Coagulation factor X (F10) in Mus musculus

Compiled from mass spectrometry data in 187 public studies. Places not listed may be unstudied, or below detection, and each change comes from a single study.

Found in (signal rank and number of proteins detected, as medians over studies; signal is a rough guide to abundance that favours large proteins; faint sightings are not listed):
ascites	rank 120 of 1500 (2 studies, 110 to 120)
synovial fluid	rank 140 of 2000 (1 study)
blood plasma	rank 87 of 440 (19 studies, middle half 76 to 90)
urine	rank 110 of 580 (3 studies, 79 to 1200)
blood serum	rank 85 of 350 (7 studies, 74 to 100)
efferent mesenteric lymph	rank 85 of 350 (1 study)
afferent mesenteric lymph	rank 90 of 330 (1 study)
blood plasma (Mus musculus with Candida albicans)	rank 130 of 450 (1 study)
amniotic fluid	rank 200 of 530 (1 study)
cerebrospinal fluid	rank 460 of 1800 (5 studies, 350 to 570)
calvaria	rank 760 of 4600 (1 study)
cardiomyocytes	rank 1000 of 5500 (1 study)
hepatocytes	rank 1400 of 7100 (2 studies, 960 to 1900)
femur	rank 1100 of 3700 (2 studies, 18 to 2300)
tenocytes	rank 1500 of 6200 (1 study)
subcutaneous white adipose tissue	rank 1700 of 6100 (3 studies, 1400 to 2100)
bronchoalveolar lavage fluid	rank 930 of 1900 (2 studies, 450 to 1400)
adipose tissue	rank 1900 of 6500 (1 study)
left atrium	rank 1800 of 5300 (2 studies, 1600 to 1900)
right atrium	rank 1800 of 5500 (2 studies, 1600 to 2000)
thoracic aorta	rank 2200 of 7900 (1 study)
pelvis	rank 2000 of 6100 (1 study)
forearm bone	rank 2100 of 6400 (1 study)
bone marrow	rank 2300 of 7600 (2 studies, 1900 to 2700)
subcutaneous adipose tissue	rank 2100 of 6200 (2 studies, 1400 to 2800)
primary hepatocytes	rank 1900 of 4900 (2 studies, 1500 to 2200)
tendon	rank 1600 of 3600 (1 study)
sciatic nerve	rank 2600 of 6700 (4 studies, 2100 to 2800)
gonadal adipose tissue	rank 2500 of 6400 (1 study)
peritoneal macrophages	rank 2600 of 6800 (1 study)
visceral adipose tissue	rank 2600 of 6300 (2 studies, 1900 to 3200)
lung	rank 2600 of 6300 (9 studies, middle half 2400 to 3400)
heart	rank 2200 of 4400 (13 studies, middle half 1500 to 2600)
cultured microglia	rank 2800 of 7000 (1 study)
liver	rank 2500 of 5400 (57 studies, middle half 2100 to 3100)
brown adipose tissue	rank 2800 of 6000 (5 studies, 1600 to 3800)
left ventricle	rank 2500 of 4900 (4 studies, 2100 to 3100)
epididymal white adipose tissue	rank 2900 of 6100 (2 studies, 2900 to 3000)
heart left ventricle	rank 2700 of 5000 (3 studies, 2500 to 3500)
kidney	rank 3000 of 5900 (6 studies, 2300 to 5000)
right ventricle	rank 2700 of 4900 (3 studies, 2000 to 3200)
cortico-hippocampal neurons	rank 2500 of 3800 (1 study)
lineage-negative bone marrow cells	rank 2700 of 4000 (1 study)
diaphragm	rank 3400 of 6100 (1 study)
spleen	rank 4000 of 8200 (6 studies, 2500 to 5100)
peritoneal exudate cells	rank 3000 of 4700 (1 study)
colon	rank 3900 of 7500 (1 study)
neuroblastoma tumor	rank 4300 of 8200 (2 studies, 3600 to 5000)
bone marrow inflammatory monocytes	rank 3900 of 6700 (1 study)
glomeruli	rank 4800 of 9700 (1 study)
ovary	rank 4200 of 6900 (2 studies, 3700 to 4700)
brain	rank 4600 of 8200 (2 studies, 2900 to 6300)
spinal cord macrophages	rank 4700 of 8400 (1 study)
splenic red pulp macrophages	rank 4200 of 6400 (1 study)
stomach	rank 4700 of 7100 (1 study)
dorsal root ganglion	rank 5800 of 8800 (2 studies, 5000 to 6600)
testis	rank 5800 of 8600 (3 studies, 4500 to 6100)

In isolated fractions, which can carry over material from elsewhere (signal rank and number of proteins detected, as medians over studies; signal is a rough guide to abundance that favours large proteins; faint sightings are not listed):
67NR cells, extracellular vesicles	rank 57 of 510 (1 study)
primary hepatocytes, culture medium	rank 160 of 2900 (1 study)
blood plasma, depleted of abundant proteins	rank 42 of 180 (1 study)
K7M2 cells, extracellular vesicles	rank 85 of 700 (1 study)
blood serum, depleted of abundant proteins	rank 98 of 740 (5 studies, 43 to 140)
blood serum, VLDL	rank 120 of 960 (1 study)
B16-F10 cells, extracellular vesicles	rank 140 of 1300 (1 study)
cultured cancer cell lines, extracellular vesicles	rank 170 of 1400 (1 study)
blood serum, HDL	rank 130 of 610 (1 study)
blood serum, glycoprotein enrichment	rank 140 of 600 (1 study)
blood plasma, extracellular vesicles	rank 220 of 1700 (2 studies, 5 to 440)
MIN6 cells, extracellular vesicles	rank 190 of 1100 (1 study)
C2C12 cells, extracellular vesicles	rank 140 of 540 (1 study)
brain endothelial cells, extracellular vesicles	rank 550 of 4900 (1 study)
bone marrow, membranes	rank 2000 of 8500 (1 study)

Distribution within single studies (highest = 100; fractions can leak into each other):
cultured microglia 100, BV-2 cells 2
liver 100, kidney 47, brain 26
heart 100, subcutaneous white adipose tissue 98, lung 91, liver 88, down to brain 12
sciatic nerve 100, dorsal root ganglion 38, paw skin 20
fractions of 4T1 cells: small extracellular vesicles 100, large extracellular vesicles 46, 2800 g pellet 43, blebbisomes 35, down to motile vesicles 23

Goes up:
cytoplasmic fraction of bone marrow cells from INR leukemic mice co-cultured with bone marrow endothelial cells; Compound 27 Elovl1 inhibitor (5 days) vs vehicle: 1.7-fold (n=3)
decellularized extracellular matrix of colon from mice; DSS colitis day 10 vs healthy: 4.4-fold (n=5)
conditioned Opti-MEM medium (secretome) of doxycycline-induced Cas9 mouse embryonic fibroblasts; Dmxl1 and Dmxl2 double knockout vs control sgRNA: 2.2-fold (n=5)
immortalized adult-derived mouse microglial (IMG) cells; Kdm5b knockout pool vs wild type: 1.5-fold (n=3)
kidney of male mice; ischemia-reperfusion injury vs sham, both on control diet: 1.5-fold (n=3)
mitochondria isolated from liver of adult C3H/HeJ mice; DEN-induced tumor vs saline-treated liver: 2.4-fold (n=8)
mitochondria isolated from liver of adult C3H/HeJ mice; DEN-induced tumor vs nontumor tissue of DEN-treated mice: 2.4-fold (n=9)
liver of C57BL/6N-background mice; Apc/Smad4 intestinal cancer cachexia vs wild-type littermates, females: 1.4-fold (n=2)
liver of C57BL/6N-background mice; Apc/Smad4 intestinal cancer cachexia vs wild-type littermates, males: 1.5-fold (n=2)
liver of BALB/c nude mice; SEKI melanoma xenograft cachexia vs tumour-free controls, females: 1.5-fold (n=2)
liver of BALB/c nude mice; SEKI melanoma xenograft cachexia vs tumour-free controls, males: 1.5-fold (n=2)
liver of mice; advanced NASH (fibrotic) vs normal: 1.9-fold (n=8)
cytoplasmic fraction of livers from 3-month-old C57BL/6 mice; hepatocyte-specific Atg7 knockout vs control: 2.1-fold
cytoplasmic fraction of livers from 3-month-old C57BL/6 mice; hepatocyte Atg7 knockout with p62 S351A vs control: 2.4-fold
macrophages differentiated in culture from mouse Hoxb8 progenitors with M-CSF; LPS (100 ng/ml, 24 h) vs untrained: 2.7-fold (n=4)
macrophages differentiated in culture from mouse Hoxb8 progenitors with M-CSF; poly(I:C) (10 µg/ml, 24 h) vs untrained: 2.3-fold (n=4)
pancreas of mice; cerulein-induced acute pancreatitis vs sham: 2.8-fold (n=6)
right ventricle of mice; Pkp2 conditional knockout vs control: 2.1-fold (n=5)
right ventricle of male C57BL/6J mice; old (20 months) vs young (3 months): 1.5-fold (n=5)
tears of adult female mice; corneal abrasion (18 h) vs basal, in Pax6+/- mutant mice: quantified only in Female mutant abraded (n=5)
24 h urine collections from adult LRP2(fl/fl);apoE-Cre mice; proximal tubule megalin deletion vs Cre-negative control, before cardiac arrest and CPR: 14-fold (n=2)

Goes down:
blood plasma of haptoglobin-knockout mice; 5 days after Trypanosoma brucei brucei infection vs before infection, in haptoglobin-knockout mice: 2.1-fold (n=4)
blood plasma of C57BL/6 (Black) mice; 12 days after Trypanosoma brucei brucei infection vs before infection, in control Black mice: 1.9-fold (n=3)
blood plasma of haptoglobin-knockout mice; 12 days after Trypanosoma brucei brucei infection vs before infection, in haptoglobin-knockout mice: 1.6-fold (n=3)
serum of adult male DBA/2 mice; malaria-associated ARDS at 7 days post-infection vs uninfected control: 2.8-fold (n=4)
serum of adult male DBA/2 mice; malaria-associated ARDS at 9 days post-infection vs uninfected control: 2.7-fold (n=4)
DTT/ACN-treated serum of adult male DBA/2 mice; malaria-associated ARDS at 7 days post-infection vs uninfected control: 3.4-fold (n=4)
DTT/ACN-treated serum of adult male DBA/2 mice; malaria-associated ARDS at 9 days post-infection vs uninfected control: 5.4-fold (n=4); this study has 2 more such comparisons
membrane fraction of bone marrow cells from INR leukemic mice co-cultured with bone marrow endothelial cells; Compound 27 Elovl1 inhibitor (7 days) vs vehicle: 1.9-fold (n=3)
liver of male C57BL/6 mice; NPLC0393 vs no NPLC0393, both with CCl4: 1.9-fold (n=3)
liver of male C57BL/6J mice; cold (5 °C) vs thermoneutral (30 °C), 3 weeks: 1.6-fold (n=8)
quiescent primary lung fibroblasts from mice, grown to confluence in culture; 450 mOsm/l medium vs 350 mOsm/l control, both at 37 °C: 1.4-fold (n=2)
extracellular vesicles from mouse macrophage cultures; Ba-EVs (periodontitis model) vs control EVs: 1.3-fold (n=3)
allograft tumors of mouse melanoma cells grown in C57BL/6 mice; Ndufs4 knockout vs non-targeting control: 1.8-fold (n=4)

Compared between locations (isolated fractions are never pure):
extracellular vesicles from mouse 4T1 breast cancer cells; MoVes vs small EVs: 3.7-fold lower (n=3)
extracellular vesicles from mouse 4T1 breast cancer cells; MoVes vs large EVs: 2.4-fold lower (n=3)
Mus musculus; kidney vs brain: 1.8-fold higher (n=2)
heart tissue of mice; left atrium vs left ventricle: 1.7-fold higher (n=3)
Mus musculus; liver vs brain: 3.8-fold higher (n=2)
Mus musculus nuclear extract; lung vs liver, ZT7: 3-fold higher (n=3)
heart tissue of mice; right atrium vs right ventricle: 1.5-fold higher (n=3)
Mus musculus T-cell blasts; TIS vs parental cell lysate: quantified only in CD8 TIS (n=3)
Mus musculus T-cell blasts; exosomes vs parental cell lysate: quantified only in CD8 exosomes (n=3)
soleus muscle of mice, dissected into parts; tendon vs central muscle: 3.2-fold higher (n=4)
soleus muscle of mice, dissected into parts; tendon vs muscle-tendon junction: 4.9-fold higher (n=4)